Escherichia coli gcd (Quinoprotein glucose dehydrogenase) [P15877]

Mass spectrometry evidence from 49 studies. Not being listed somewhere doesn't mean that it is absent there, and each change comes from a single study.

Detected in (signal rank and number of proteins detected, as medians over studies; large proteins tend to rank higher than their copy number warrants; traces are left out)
• cultured cells (Escherichia coli with Escherichia virus T7): #390 of 2700 (1 study)
• biofilm: #400 of 2100 (2 studies, 290 to 510)
• cultured cells (Escherichia coli with Piromyces finnis): #600 of 1600 (1 study)
• cultured cells: #660 of 1800 (36 studies, middle half 420 to 790)
• cultured cells (Escherichia coli with Escherichia phage hildybeyeler): #1300 of 2400 (1 study)

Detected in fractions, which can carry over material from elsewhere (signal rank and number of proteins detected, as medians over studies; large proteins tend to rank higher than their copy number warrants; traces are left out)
• cultured cells, membrane vesicles, gradient fraction 4: #50 of 2000 (1 study)
• cultured cells, membrane vesicles, gradient fraction 5: #55 of 2000 (1 study)
• cultured cells, membrane vesicles, gradient fraction 3: #60 of 1600 (1 study)
• cultured cells, membrane vesicles, gradient fraction 6: #67 of 2000 (1 study)
• cultured cells, membranes: #65 of 1600 (2 studies, 40 to 90)
• cultured cells, membrane vesicles, gradient fraction 7: #83 of 2000 (1 study)
• cultured cells, membrane vesicles, gradient fraction 11: #130 of 1900 (1 study)
• cultured cells, membrane vesicles, gradient fraction 8: #140 of 2000 (1 study)
• cultured cells, Tris/Triton X-100-soluble fraction: #100 of 820 (1 study)
• cultured cells, membrane vesicles: #140 of 1500 (1 study)
• cultured cells, OOPS interphase: #210 of 1100 (1 study)
• cultured cells, 50S ribosomal particles: #190 of 860 (1 study)
• cultured cells, 40S particles: #230 of 1000 (1 study)
• cultured cells, 30S ribosomal particles: #280 of 1000 (1 study)
• cultured cells, protein aggregates: #470 of 2400 (1 study)

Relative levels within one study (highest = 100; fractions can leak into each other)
• fractions of cultured cells: membrane vesicles, gradient fraction 4 100, membrane vesicles, gradient fraction 3 81, membrane vesicles, gradient fraction 5 76, membrane vesicles, gradient fraction 6 64, down to membrane vesicles 36
• fractions of cultured cells: Tris/Triton X-100-soluble fraction 100, Tris/SDS-soluble fraction 5

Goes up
• Escherichia coli cells | pta mutant vs wild type | 1.8-fold (n=3)
• Escherichia coli MG1655 cells grown in LB | dnaKJ deletion vs wild type | 1.9-fold (n=2)
• Escherichia coli MG1655 cells grown in LB | dnaKJ and lon deletion vs wild type | 2-fold (n=2)
• Escherichia coli W3110 Δrha cells carrying a rhamnose-inducible expression vector, grown in LB | periplasmic hGH production (Hbp signal peptide) vs empty vector | 2.2-fold (n=3)
• Escherichia coli W3110 Δrha cells carrying a rhamnose-inducible expression vector, grown in LB | periplasmic hGH production (OmpA signal peptide) vs empty vector | 2.2-fold (n=3)
• uropathogenic Escherichia coli CFT073 cells grown in MOPS glucose minimal medium | fur deletion vs wild type, anaerobic growth | 1.7-fold (n=3)
• uropathogenic Escherichia coli CFT073 cells grown in MOPS glucose minimal medium | aerobic vs anaerobic growth, wild type | 3.9-fold (n=3)
• Escherichia coli K-12 MG1655 cells grown in MOPS glucose minimal medium | fur deletion vs wild type, anaerobic growth | 1.5-fold (n=3)
• Escherichia coli K-12 MG1655 cells grown in MOPS glucose minimal medium | fur deletion vs wild type, aerobic growth | 1.6-fold (n=3)
• Escherichia coli K-12 MG1655 cells grown in MOPS glucose minimal medium | aerobic vs anaerobic growth, wild type | 2.7-fold (n=3)
• Escherichia coli K-12 cells growing in LB | 90 min outgrowth vs stationary phase (0 min) | 8.4-fold (n=2)
• Escherichia coli ATCC 25922 grown to early stationary phase in Mueller-Hinton broth | nitroxoline-resistant mutant M7 vs wild type | 2-fold (n=4)
• Escherichia coli ATCC 25922 grown to early stationary phase in Mueller-Hinton broth | nitroxoline-resistant mutant M10 vs wild type | 2.7-fold (n=4)
• Escherichia coli ATCC 25922 cells grown in LB to early stationary phase | corramycin (0.125x MIC) vs DMSO | 3.3-fold (n=4)
• Escherichia coli cells grown in M9 minimal medium | glucose plus casamino acids vs glucose only, strain LY177 | quantified only in LY177 CAA (n=3)
• Escherichia coli K-12 MG1655 cells in late stationary phase LB culture | tsp deletion vs wild type | 8.6-fold (n=3)

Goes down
• Escherichia coli K-12 cells | editing-deficient IleRS vs wild-type IleRS, both with clpB deletion and valine added | 1.9-fold (n=4)
• Escherichia coli K-12 cells | editing-deficient IleRS vs wild-type IleRS, both with clpB deletion and norvaline added | 1.8-fold (n=4)
• Escherichia coli K-12 cells | valine added vs no addition, editing-deficient IleRS with clpB deletion | 1.5-fold (n=4)
• Escherichia coli K-12 cells | norvaline added vs no addition, editing-deficient IleRS with clpB deletion | 2-fold (n=4); this study has 2 more such comparisons
• Escherichia coli K-12 DH5α cells grown in M9LB medium | early stationary phase vs exponential phase | 2.1-fold (n=3)
• OOPS interphase (protein-RNA adducts) from UV-cross-linked Escherichia coli K-12 DH5α cells grown in M9LB medium | exponential phase vs lag phase | 1.5-fold (n=3)
• OOPS interphase (protein-RNA adducts) from UV-cross-linked Escherichia coli K-12 DH5α cells grown in M9LB medium | early stationary phase vs exponential phase | 1.7-fold (n=3)
• Escherichia coli clinical isolate 2 cultured to early stationary phase | cystobactamid-resistant mutant vs wild type | 1.9-fold (n=4)
• Escherichia coli BW25113 cells grown anaerobically in LB with nitrate | tusA deletion vs wild type | 1.9-fold (n=3)
• engineered formatotrophic Escherichia coli K4 strains carrying the mevalonate pathway plasmid | evolved K4Me2 vs K4e parental strain, during mevalonate production | 1.7-fold (n=4)
• engineered formatotrophic Escherichia coli K4 strains | evolved K4Me1 vs K4e parental strain | 2.1-fold (n=3)
• engineered formatotrophic Escherichia coli K4 strains | evolved K4Me2 vs K4e parental strain | 2.2-fold (n=3)

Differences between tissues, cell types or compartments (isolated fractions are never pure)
• Escherichia coli K-12 MG1655 cells grown in LB to early stationary phase | Tris/Triton X-100-soluble fraction vs Tris-soluble fraction | quantified only in Triton-soluble (n=3)
• Escherichia coli K-12 MG1655 cells grown in LB to early stationary phase | Tris/SDS-soluble fraction vs Tris-soluble fraction | quantified only in SDS-soluble (n=3)